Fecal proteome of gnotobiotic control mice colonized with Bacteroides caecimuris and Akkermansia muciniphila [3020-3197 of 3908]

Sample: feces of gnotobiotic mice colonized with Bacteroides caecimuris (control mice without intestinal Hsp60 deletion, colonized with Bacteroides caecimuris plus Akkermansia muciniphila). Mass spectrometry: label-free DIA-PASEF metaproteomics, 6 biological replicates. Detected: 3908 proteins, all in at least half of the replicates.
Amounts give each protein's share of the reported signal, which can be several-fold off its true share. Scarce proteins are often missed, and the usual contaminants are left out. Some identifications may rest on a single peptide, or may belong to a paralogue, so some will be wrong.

3020. Regulator of G-protein signaling 6 (Rgs6) [Q9Z2H2] from Mus musculus	19 ppm
3021. Tetratricopeptide repeat protein (A4V03_06680) [A0A1C7GY72] from Bacteroides caecimuris	19 ppm, seen in 4 of 6
3022. Isocitrate dehydrogenase [NADP], mitochondrial (Idh2) [P54071] from Mus musculus	19 ppm, seen in 4 of 6
3023. HTH cro/C1-type domain-containing protein (A4V03_11855) [A0A1C7H0S7] from Bacteroides caecimuris	19 ppm, seen in 4 of 6
3024. ADP-ribosyl cyclase/cyclic ADP-ribose hydrolase 1 (Cd38) [P56528] from Mus musculus	19 ppm, seen in 5 of 6
3025. Formate acetyltransferase (Amuc_1543) [B2ULH7] from Akkermansia muciniphila	18 ppm, seen in 4 of 6
3026. DNA topoisomerase (Amuc_0898) [B2UQJ6] from Akkermansia muciniphila	18 ppm
3027. Filamentation induced by cAMP protein fic (A4V03_04120) [A0A1C7GZU3] from Bacteroides caecimuris	18 ppm, seen in 5 of 6
3028. von Willebrand factor A domain-containing protein 5A (Vwa5a) [Q99KC8] from Mus musculus	18 ppm, seen in 5 of 6
3029. Dihydrolipoyllysine-residue succinyltransferase (Amuc_1692) [B2UM66] from Akkermansia muciniphila	18 ppm, seen in 5 of 6
3030. Calcium/calmodulin-dependent protein kinase type II subunit delta (Camk2d) [Q6PHZ2] from Mus musculus	18 ppm, seen in 4 of 6
3031. Transcription antitermination protein NusB (nusB) [B2UNF0] from Akkermansia muciniphila	18 ppm
3032. Integral membrane protein 2B (Itm2b) [O89051] from Mus musculus	18 ppm, seen in 5 of 6
3033. Metal dependent phosphohydrolase (Amuc_0937) [B2UQN4] from Akkermansia muciniphila	18 ppm, seen in 5 of 6
3034. Thiamine biosynthesis protein ThiF (A4V03_14465) [A0A1C7H512] from Bacteroides caecimuris	18 ppm, seen in 3 of 6
3035. Mucin-associated surface protein (MASP) (Amuc_0866) [B2UQG4] from Akkermansia muciniphila	18 ppm, seen in 4 of 6
3036. Thiol:disulfide interchange protein-like protein (Amuc_0343) [B2UMX6] from Akkermansia muciniphila	18 ppm, seen in 5 of 6
3037. Gamma carbonic anhydrase family protein (A4V03_16460) [A0A1C7H2I6] from Bacteroides caecimuris	18 ppm, seen in 3 of 6
3038. Arylsulfatase (A4V03_19120) [A0A1C7H6A7] from Bacteroides caecimuris	18 ppm, seen in 4 of 6
3039. Retinol-binding protein 2 (Rbp2) [Q08652] from Mus musculus	18 ppm, seen in 4 of 6
3040. Histone H2A type 2-C (H2ac20/Hist2h2aa1) [Q64523] from Mus musculus	18 ppm, seen in 5 of 6
3041. SusC/RagA family protein (A4V03_17525) [A0A1C7H338] from Bacteroides caecimuris	18 ppm, seen in 4 of 6
3042. Destrin (Dstn) [Q9R0P5] from Mus musculus	18 ppm, seen in 3 of 6
3043. Phosphatidylinositol transfer protein alpha isoform (Pitpna) [P53810] from Mus musculus	18 ppm, seen in 5 of 6
3044. Exo-poly-alpha-D-galacturonosidase (A4V03_02260) [A0A1C7GW25] from Bacteroides caecimuris	18 ppm, seen in 3 of 6
3045. Proteasome subunit beta type-9 (Psmb9) [P28076] from Mus musculus	18 ppm, seen in 4 of 6
3046. DUF4923 domain-containing protein (A4V03_07360) [A0A1C7H732] from Bacteroides caecimuris	18 ppm, seen in 4 of 6
3047. Peptidase S15 (Amuc_1801) [B2UN08] from Akkermansia muciniphila	18 ppm, seen in 5 of 6
3048. Anaerobic ribonucleoside-triphosphate reductase activating protein (Amuc_0860) [B2UQF8] from Akkermansia muciniphila	18 ppm, seen in 3 of 6
3049. ATPase (A4V03_06980) [A0A1C7GYJ8] from Bacteroides caecimuris	18 ppm, seen in 4 of 6
3050. Uncharacterized protein (Amuc_2099) [B2UPN0] from Akkermansia muciniphila	18 ppm, seen in 5 of 6
3051. Cytoplasmic aconitate hydratase (Aco1) [P28271] from Mus musculus	18 ppm, seen in 5 of 6
3052. Ion-translocating oxidoreductase complex subunit D (rnfD) [A0A1C7H1Z6] from Bacteroides caecimuris	18 ppm, seen in 3 of 6
3053. Putative ATP/GTP-binding protein (Amuc_0066) [B2ULC2] from Akkermansia muciniphila	18 ppm, seen in 5 of 6
3054. Family 88 glycosyl hydrolase (A4V03_02360) [A0A1C7GXM6] from Bacteroides caecimuris	18 ppm, seen in 4 of 6
3055. Adhesion G-protein coupled receptor V1 (Adgrv1) [Q8VHN7] from Mus musculus	18 ppm, seen in 4 of 6
3056. Lipid kinase (A4V03_02920) [A0A1C7GVQ4] from Bacteroides caecimuris	18 ppm, seen in 4 of 6
3057. Small ribosomal subunit protein eS19 (Rps19) [Q9CZX8] from Mus musculus	18 ppm, seen in 4 of 6
3058. Glutamate receptor ionotropic, NMDA 2A (Grin2a) [P35436] from Mus musculus	18 ppm, seen in 3 of 6
3059. isochorismate synthase (A4V03_05590) [A0A1C7GZV8] from Bacteroides caecimuris	18 ppm, seen in 4 of 6
3060. Oxidoreductase (A4V03_14520) [A0A1C7H1X4] from Bacteroides caecimuris	18 ppm, seen in 5 of 6
3061. NADH-quinone oxidoreductase subunit L (A4V03_02030) [A0A1C7GVB0] from Bacteroides caecimuris	18 ppm, seen in 3 of 6
3062. Type I phosphodiesterase/nucleotide pyrophosphatase (Amuc_0396) [B2UNC3] from Akkermansia muciniphila	18 ppm
3063. LysR family transcriptional regulator (A4V03_04435) [A0A1C7GX44] from Bacteroides caecimuris	18 ppm, seen in 4 of 6
3064. Uncharacterized protein (Amuc_0283) [B2UMR9] from Akkermansia muciniphila	17 ppm, seen in 4 of 6
3065. Serine/threonine-protein phosphatase 2A catalytic subunit alpha isoform (Ppp2ca) [P63330] from Mus musculus	17 ppm
3066. Small ribosomal subunit protein uS4 (Rps9) [Q6ZWN5] from Mus musculus	17 ppm, seen in 5 of 6
3067. Large ribosomal subunit protein eL18 (Rpl18) [P35980] from Mus musculus	17 ppm, seen in 5 of 6
3068. Thymidine kinase (tdk) [A0A1C7H460] from Bacteroides caecimuris	17 ppm, seen in 4 of 6
3069. Transmembrane protease serine 2 (Tmprss2) [Q9JIQ8] from Mus musculus	17 ppm, seen in 5 of 6
3070. Progranulin (Grn) [P28798] from Mus musculus	17 ppm, seen in 4 of 6
3071. Phenazine biosynthesis-like domain-containing protein 2 (Pbld2) [Q9CXN7] from Mus musculus	17 ppm
3072. Uncharacterized protein (Amuc_1267) [B2URK7] from Akkermansia muciniphila	17 ppm, seen in 5 of 6
3073. Type I restriction modification DNA specificity domain-containing protein (A4V03_15590) [A0A1C7H4G2] from Bacteroides caecimuris	17 ppm, seen in 4 of 6
3074. Methyltransferase (A4V03_18410) [A0A1C7H5Y7] from Bacteroides caecimuris	17 ppm, seen in 4 of 6
3075. Small ribosomal subunit protein uS7 (Rps5) [P97461] from Mus musculus	17 ppm, seen in 4 of 6
3076. Small ribosomal subunit protein uS11 (Rps14) [P62264] from Mus musculus	17 ppm, seen in 5 of 6
3077. F-actin-capping protein subunit alpha-2 (Capza2) [P47754] from Mus musculus	17 ppm
3078. Indolepyruvate oxidoreductase (A4V03_06720) [A0A1C7H0J2] from Bacteroides caecimuris	17 ppm, seen in 4 of 6
3079. Acetylglutamate kinase (argB) [B2URE3] from Akkermansia muciniphila	17 ppm, seen in 5 of 6
3080. Peptidase M43 pregnancy-associated plasma-A domain-containing protein (Amuc_1119) [B2UR60] from Akkermansia muciniphila	17 ppm, seen in 4 of 6
3081. Uncharacterized protein (A4V03_18300) [A0A1C7H5Y5] from Bacteroides caecimuris	17 ppm, seen in 4 of 6
3082. Metal-sensitive transcriptional repressor (Amuc_1838) [B2UN44] from Akkermansia muciniphila	17 ppm, seen in 4 of 6
3083. Amidohydrolase (Amuc_1688) [B2UM62] from Akkermansia muciniphila	17 ppm, seen in 5 of 6
3084. Pyrroline-5-carboxylate reductase 3 (Pycr3) [Q9DCC4] from Mus musculus	17 ppm, seen in 4 of 6
3085. Uncharacterized protein (A4V03_19320) [A0A1C7H7E3] from Bacteroides caecimuris	17 ppm, seen in 4 of 6
3086. Branched-chain-amino-acid aminotransferase, mitochondrial (Bcat2) [O35855] from Mus musculus	17 ppm, seen in 5 of 6
3087. Metal dependent phosphohydrolase (Amuc_0264) [B2UMF8] from Akkermansia muciniphila	17 ppm, seen in 4 of 6
3088. Large ribosomal subunit protein uL29 (Rpl35) [Q6ZWV7] from Mus musculus	17 ppm, seen in 5 of 6
3089. 60 kDa heat shock protein, mitochondrial (Hspd1) [P63038] from Mus musculus	17 ppm, seen in 4 of 6
3090. Uncharacterized protein (A4V03_11750) [A0A1C7H0Q9] from Bacteroides caecimuris	17 ppm, seen in 4 of 6
3091. Sulfatase (Amuc_0953) [B2UQQ0] from Akkermansia muciniphila	17 ppm, seen in 5 of 6
3092. F-actin-capping protein subunit beta (Capzb) [P47757] from Mus musculus	17 ppm, seen in 4 of 6
3093. Phenylacetic acid degradation protein (A4V03_19110) [A0A1C7H6R1] from Bacteroides caecimuris	17 ppm, seen in 4 of 6
3094. Prostaglandin reductase 2 (Ptgr2) [Q8VDQ1] from Mus musculus	17 ppm, seen in 5 of 6
3095. NADH-ubiquinone oxidoreductase chain 5 (Mtnd5) [P03921] from Mus musculus	17 ppm, seen in 4 of 6
3096. 16S rRNA (Guanine(966)-N(2))-methyltransferase RsmD (A4V03_01815) [A0A1C7GXE1] from Bacteroides caecimuris	17 ppm, seen in 5 of 6
3097. Putative lipoprotein (Amuc_1432) [B2UKY1] from Akkermansia muciniphila	17 ppm, seen in 4 of 6
3098. Prepilin-type N-terminal cleavage/methylation domain-containing protein (Amuc_1523) [B2ULF7] from Akkermansia muciniphila	17 ppm, seen in 5 of 6
3099. Copine-1 (Cpne1) [Q8C166] from Mus musculus	17 ppm, seen in 4 of 6
3100. Phosphotransferase (A4V03_12160) [A0A1C7H2Q1] from Bacteroides caecimuris	17 ppm, seen in 4 of 6
3101. Glycosyl transferase (A4V03_17665) [A0A1C7H5B8] from Bacteroides caecimuris	17 ppm, seen in 4 of 6
3102. TonB-dependent receptor (A4V03_14640) [A0A1C7H5N2] from Bacteroides caecimuris	17 ppm, seen in 4 of 6
3103. Ubinuclein-2 (Ubn2) [Q80WC1] from Mus musculus	17 ppm, seen in 3 of 6
3104. VWA domain-containing protein (A4V03_01530) [A0A1C7H6Z6] from Bacteroides caecimuris	17 ppm, seen in 3 of 6
3105. Aconitate hydratase A (A4V03_13490) [A0A1C7H3R2] from Bacteroides caecimuris	17 ppm, seen in 3 of 6
3106. Guanine nucleotide-binding protein G(I)/G(S)/G(T) subunit beta-2 (Gnb2) [P62880] from Mus musculus	17 ppm, seen in 4 of 6
3107. Glycosyl hydrolase (A4V03_06420) [A0A1C7GY28] from Bacteroides caecimuris	17 ppm
3108. Redox-sensing transcriptional repressor Rex (rex) [A0A1C7GV02] from Bacteroides caecimuris	17 ppm, seen in 4 of 6
3109. ATP-binding cassette domain-containing protein (A4V03_11085) [A0A1C7H266] from Bacteroides caecimuris	17 ppm, seen in 4 of 6
3110. Probable GTP-binding protein EngB (engB) [A0A1C7GYI4] from Bacteroides caecimuris	17 ppm, seen in 3 of 6
3111. Disintegrin and metalloproteinase domain-containing protein 10 (Adam10) [O35598] from Mus musculus	17 ppm, seen in 4 of 6
3112. Extended synaptotagmin-3 (Esyt3) [Q5DTI8] from Mus musculus	17 ppm, seen in 3 of 6
3113. Anti-sigma factor (A4V03_14825) [A0A1C7H2B0] from Bacteroides caecimuris	17 ppm, seen in 4 of 6
3114. Ubiquitin-conjugating enzyme E2 N (Ube2n) [P61089] from Mus musculus	17 ppm
3115. Bifunctional chorismate mutase/prephenate dehydratase (Amuc_0009) [B2UL67] from Akkermansia muciniphila	17 ppm, seen in 5 of 6
3116. HAD family hydrolase (A4V03_13980) [A0A1C7H0X8] from Bacteroides caecimuris	17 ppm, seen in 5 of 6
3117. NADH-ubiquinone oxidoreductase 75 kDa subunit, mitochondrial (Ndufs1) [Q91VD9] from Mus musculus	16 ppm, seen in 5 of 6
3118. Tyrosine-protein kinase FRK (Frk) [Q922K9] from Mus musculus	16 ppm, seen in 4 of 6
3119. Dipeptidyl peptidase 3 (Dpp3) [Q99KK7] from Mus musculus	16 ppm, seen in 4 of 6
3120. Adiponectin (Adipoq) [Q60994] from Mus musculus	16 ppm, seen in 5 of 6
3121. Uncharacterized protein (Amuc_1910) [B2UNK8] from Akkermansia muciniphila	16 ppm, seen in 3 of 6
3122. GNAT family N-acetyltransferase (A4V03_00505) [A0A1C7GUM1] from Bacteroides caecimuris	16 ppm, seen in 4 of 6
3123. Type III restriction protein res subunit (Amuc_1522) [B2ULF6] from Akkermansia muciniphila	16 ppm, seen in 5 of 6
3124. ADP-ribosylation factor 6 (Arf6) [P62331] from Mus musculus	16 ppm, seen in 4 of 6
3125. Nitronate monooxygenase (A4V03_11650) [A0A1C7H0S6] from Bacteroides caecimuris	16 ppm, seen in 4 of 6
3126. DUF5017 domain-containing protein (A4V03_18925) [A0A1C7H432] from Bacteroides caecimuris	16 ppm, seen in 4 of 6
3127. Acyl-coenzyme A synthetase ACSM3, mitochondrial (Acsm3) [Q3UNX5] from Mus musculus	16 ppm, seen in 4 of 6
3128. Beta-galactosidase (Amuc_1666) [B2UM40] from Akkermansia muciniphila	16 ppm, seen in 5 of 6
3129. NADH-quinone oxidoreductase subunit N (nuoN) [A0A1C7GXN8] from Bacteroides caecimuris	16 ppm
3130. Small ribosomal subunit protein eS27 (Rps27/Rps27l) [Q6ZWU9] from Mus musculus	16 ppm, seen in 3 of 6
3131. cysteine-S-conjugate beta-lyase (Amuc_1798) [B2UN05] from Akkermansia muciniphila	16 ppm, seen in 4 of 6
3132. Phosphatidylinositol-4-phosphate 5-kinase (A4V03_08955) [A0A1C7H1L9] from Bacteroides caecimuris	16 ppm, seen in 4 of 6
3133. Gasdermin-E (Gsdme) [Q9Z2D3] from Mus musculus	16 ppm, seen in 5 of 6
3134. Uncharacterized protein (A4V03_20825) [A0A1V0QDA9] from Bacteroides caecimuris	16 ppm, seen in 5 of 6
3135. Myeloid-associated differentiation marker (Myadm) [O35682] from Mus musculus	16 ppm
3136. DUF1016 family protein (A4V03_05430) [A0A1C7GXI5] from Bacteroides caecimuris	16 ppm, seen in 3 of 6
3137. histidine kinase (A4V03_19680) [A0A1C7H4G5] from Bacteroides caecimuris	16 ppm, seen in 4 of 6
3138. Tryptophan--tRNA ligase (trpS) [B2ULC6] from Akkermansia muciniphila	16 ppm
3139. Membrane-bound O-acyltransferase family protein (A4V03_16070) [A0A1C7H780] from Bacteroides caecimuris	16 ppm, seen in 3 of 6
3140. [FeFe] hydrogenase H-cluster radical SAM maturase HydG (A4V03_12785) [A0A1C7H1B6] from Bacteroides caecimuris	16 ppm, seen in 4 of 6
3141. Chain-length determining protein (A4V03_10975) [A0A1C7H245] from Bacteroides caecimuris	16 ppm
3142. Prohibitin 1 (Phb1) [P67778] from Mus musculus	16 ppm, seen in 5 of 6
3143. ER lumen protein-retaining receptor 1 (Kdelr1/Kdelr2) [Q99JH8] from Mus musculus	16 ppm, seen in 3 of 6
3144. Sulfotransferase 1B1 (Sult1b1) [Q9QWG7] from Mus musculus	16 ppm, seen in 5 of 6
3145. Corrinoid adenosyltransferase (Amuc_0913) [B2UQL0] from Akkermansia muciniphila	16 ppm, seen in 4 of 6
3146. TIGR00341 family protein (A4V03_18730) [A0A1C7H6K1] from Bacteroides caecimuris	16 ppm, seen in 4 of 6
3147. EH domain-containing protein 1 (Ehd1) [Q9WVK4] from Mus musculus	16 ppm, seen in 4 of 6
3148. Potassium transporter (A4V03_04760) [A0A1C7H6Q9] from Bacteroides caecimuris	16 ppm, seen in 5 of 6
3149. DUF4199 domain-containing protein (A4V03_04290) [A0A1C7GYP2] from Bacteroides caecimuris	16 ppm, seen in 4 of 6
3150. Platelet-derived growth factor receptor beta (Pdgfrb/Mapk1/Mapk3) [P05622] from Mus musculus	16 ppm, seen in 4 of 6
3151. Transmembrane protease serine 4 (Tmprss4) [Q8VCA5] from Mus musculus	16 ppm
3152. DUF4350 domain-containing protein (A4V03_14065) [A0A1C7H1L4] from Bacteroides caecimuris	16 ppm, seen in 4 of 6
3153. Alpha-2-macroglobulin domain protein (Amuc_1565) [B2ULJ9] from Akkermansia muciniphila	16 ppm, seen in 5 of 6
3154. Calcineurin-like phosphoesterase domain-containing protein (A4V03_19325) [A0A1C7H3H1] from Bacteroides caecimuris	16 ppm, seen in 4 of 6
3155. Winged helix DNA-binding domain-containing protein (A4V03_13995) [A0A1C7H3Z7] from Bacteroides caecimuris	16 ppm, seen in 3 of 6
3156. 4-hydroxy-3-methylbut-2-enyl diphosphate reductase (ispH) [A0A1C7H3Q7] from Bacteroides caecimuris	16 ppm, seen in 3 of 6
3157. inorganic diphosphatase (Amuc_1225) [B2URG5] from Akkermansia muciniphila	16 ppm, seen in 5 of 6
3158. Uncharacterized protein (Amuc_0164) [B2ULW4] from Akkermansia muciniphila	16 ppm, seen in 5 of 6
3159. NADH dehydrogenase [ubiquinone] flavoprotein 2, mitochondrial (Ndufv2) [Q9D6J6] from Mus musculus	16 ppm, seen in 4 of 6
3160. RNA polymerase, sigma-24 subunit, ECF subfamily (Amuc_0459) [B2UNI5] from Akkermansia muciniphila	16 ppm, seen in 4 of 6
3161. Hydroxyacid dehydrogenase (A4V03_11725) [A0A1C7H2W7] from Bacteroides caecimuris	16 ppm, seen in 3 of 6
3162. Small ribosomal subunit protein bS6 (rpsF) [B2UL25] from Akkermansia muciniphila	16 ppm, seen in 4 of 6
3163. F0F1-type ATP synthase delta subunit-like protein (Amuc_0509) [B2UNX7] from Akkermansia muciniphila	16 ppm
3164. O-succinylbenzoate synthase (A4V03_05605) [A0A1C7GXQ6] from Bacteroides caecimuris	16 ppm, seen in 4 of 6
3165. SusC/RagA family protein (A4V03_16150) [A0A1C7H2V1] from Bacteroides caecimuris	16 ppm, seen in 4 of 6
3166. Integrin alpha-2 (Itga2) [Q62469] from Mus musculus	15 ppm, seen in 5 of 6
3167. AAA family ATPase (A4V03_07880) [A0A1C7H118] from Bacteroides caecimuris	15 ppm, seen in 4 of 6
3168. Fibrobacter succinogenes major paralogous domain-containing protein (A4V03_05895) [A0A1C7GXW9] from Bacteroides caecimuris	15 ppm, seen in 5 of 6
3169. Rho GTPase-activating protein 15 (Arhgap15) [Q811M1] from Mus musculus	15 ppm, seen in 3 of 6
3170. Extracellular matrix organizing protein FRAS1 (Fras1) [Q80T14] from Mus musculus	15 ppm, seen in 3 of 6
3171. Glycosyltransferase RgtA/B/C/D-like domain-containing protein (Amuc_0313) [B2UMU9] from Akkermansia muciniphila	15 ppm, seen in 5 of 6
3172. beta-mannosidase (A4V03_19020) [A0A1C7H4A1] from Bacteroides caecimuris	15 ppm, seen in 3 of 6
3173. NAD-dependent protein deacylase (cobB) [A0A1C7H5I0] from Bacteroides caecimuris	15 ppm, seen in 4 of 6
3174. UDP-N-acetylenolpyruvoylglucosamine reductase (murB) [A0A1C7H0E2] from Bacteroides caecimuris	15 ppm, seen in 4 of 6
3175. 3-deoxy-manno-octulosonate cytidylyltransferase (kdsB) [A0A1C7H1K6] from Bacteroides caecimuris	15 ppm, seen in 4 of 6
3176. Pyridine nucleotide-disulfide oxidoreductase (A4V03_11565) [A0A1C7H4D8] from Bacteroides caecimuris	15 ppm, seen in 3 of 6
3177. F5/8 type C domain-containing protein (A4V03_14895) [A0A1C7H4F1] from Bacteroides caecimuris	15 ppm
3178. Uncharacterized protein (A4V03_04070) [A0A1C7GZ43] from Bacteroides caecimuris	15 ppm, seen in 3 of 6
3179. Uncharacterized protein (A4V03_12375) [A0A1C7H7Q6] from Bacteroides caecimuris	15 ppm, seen in 4 of 6
3180. N-acetylmuramoyl-L-alanine amidase (A4V03_12985) [A0A1C7H7H0] from Bacteroides caecimuris	15 ppm, seen in 4 of 6
3181. Adipocyte plasma membrane-associated protein (Apmap) [Q9D7N9] from Mus musculus	15 ppm, seen in 4 of 6
3182. Calpain small subunit 1 (Capns1) [O88456] from Mus musculus	15 ppm, seen in 4 of 6
3183. 6-bladed beta-propeller (A4V03_09425) [A0A1C7H1U6] from Bacteroides caecimuris	15 ppm, seen in 5 of 6
3184. DUF4924 domain-containing protein (A4V03_12525) [A0A1C7H3C7] from Bacteroides caecimuris	15 ppm, seen in 4 of 6
3185. oxoglutarate dehydrogenase (succinyl-transferring) (Amuc_1693) [B2UM67] from Akkermansia muciniphila	15 ppm, seen in 3 of 6
3186. UDP-N-acetylmuramate (Amuc_0681) [B2UPY3] from Akkermansia muciniphila	15 ppm, seen in 4 of 6
3187. 26S proteasome regulatory subunit 4 (Psmc1) [P62192] from Mus musculus	15 ppm, seen in 5 of 6
3188. Type IV secretion system putative lipoprotein virB7 (A4V03_19670) [A0A1C7H6L7] from Bacteroides caecimuris	15 ppm, seen in 4 of 6
3189. Tyrosine--tRNA ligase (Amuc_0140) [B2ULU0] from Akkermansia muciniphila	15 ppm, seen in 5 of 6
3190. Glycoside hydrolase (A4V03_02495) [A0A1C7GXN9] from Bacteroides caecimuris	15 ppm, seen in 5 of 6
3191. Oxidoreductase (A4V03_06445) [A0A1C7GXG4] from Bacteroides caecimuris	15 ppm, seen in 3 of 6
3192. Small nuclear ribonucleoprotein G (Snrpg) [P62309] from Mus musculus	15 ppm, seen in 4 of 6
3193. Guanylate kinase (gmk) [A0A1C7H3L2] from Bacteroides caecimuris	15 ppm, seen in 4 of 6
3194. Phosphotransferase system, phosphocarrier protein HPr (Amuc_1757) [B2UML9] from Akkermansia muciniphila	15 ppm, seen in 4 of 6
3195. H-2 class I histocompatibility antigen, Q10 alpha chain (H2-Q10/H2-D1/H2-K1) [P01898] from Mus musculus	15 ppm, seen in 5 of 6
3196. E3 ubiquitin-protein ligase MIB1 (Mib1) [Q80SY4] from Mus musculus	15 ppm, seen in 4 of 6
3197. Peptidase C39-like domain-containing protein (Amuc_0690) [B2UPZ2] from Akkermansia muciniphila	15 ppm, seen in 3 of 6